== Arabidopsis thaliana Leucine-rich repeat protein 1 (LRR1) ==

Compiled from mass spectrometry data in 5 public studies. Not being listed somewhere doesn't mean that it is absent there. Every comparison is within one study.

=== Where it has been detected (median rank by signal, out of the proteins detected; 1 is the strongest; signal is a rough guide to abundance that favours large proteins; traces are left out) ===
- leaf trichomes — #180 of 940 (1 study)
- whole plant — #3500 of 10000 (1 study)
- seedling — #2900 of 5600 (2 studies, 2800 to 2900)

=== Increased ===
- Arabidopsis thaliana Col-0 plants | nitrogen starvation vs control with nitrogen | quantified only in nitrogen starvation (n=4)
- Arabidopsis thaliana plants | nitrogen starvation vs control with nitrogen, in atg7 knockout | quantified only in atg7 N starvation (n=4)
- Arabidopsis thaliana plants | nitrogen starvation vs control with nitrogen, in atg8 nine-gene mutant | quantified only in atg8 N starvation (n=4)

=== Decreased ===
- whole seedlings of Arabidopsis thaliana Col-0 grown 3 days in the dark | 72 h white light vs 0 h (etiolated) | 2.1-fold (n=3)
- whole seedlings of Arabidopsis thaliana Col-0 grown 3 days in the dark | 96 h white light vs 0 h (etiolated) | 2.4-fold (n=3)